## Arabidopsis thaliana LESV (Protein LIKE EARLY STARVATION, chloroplastic)

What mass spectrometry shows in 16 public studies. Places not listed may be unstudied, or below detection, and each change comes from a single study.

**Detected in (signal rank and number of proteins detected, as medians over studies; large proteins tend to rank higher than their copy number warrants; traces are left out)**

- leaf: no. 1700 of 3000 (5 studies, 940 to 2500)
- whole plant: no. 2900 of 7300 (2 studies, 2200 to 3700)
- seedling: no. 3100 of 6200 (4 studies, 1400 to 3900)

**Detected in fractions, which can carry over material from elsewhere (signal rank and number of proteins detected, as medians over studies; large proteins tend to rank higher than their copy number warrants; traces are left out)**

- leaf, cell wall: no. 21 of 2300 (1 study)
- leaf, chloroplasts: no. 180 of 1400 (1 study)

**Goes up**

- combined high light and chilling stress (72 h) vs control conditions, in Col-0, in rosette leaves of Arabidopsis thaliana Col-0 plants: 1.6x (n=3)
- 72 h white light vs 0 h (etiolated), in whole seedlings of Arabidopsis thaliana Col-0 grown 3 days in the dark: 4.5x (n=3)
- 96 h white light vs 0 h (etiolated), in whole seedlings of Arabidopsis thaliana Col-0 grown 3 days in the dark: 6.3x (n=3)
- light-grown vs dark-grown, in Arabidopsis thaliana cell suspension cultures: 1.8x (n=4)
- carbon starvation vs control with carbon, in Arabidopsis thaliana Col-0 plants: 2x (n=4)
- nitrogen starvation vs control with nitrogen, in Arabidopsis thaliana Col-0 plants: 2.1x (n=4)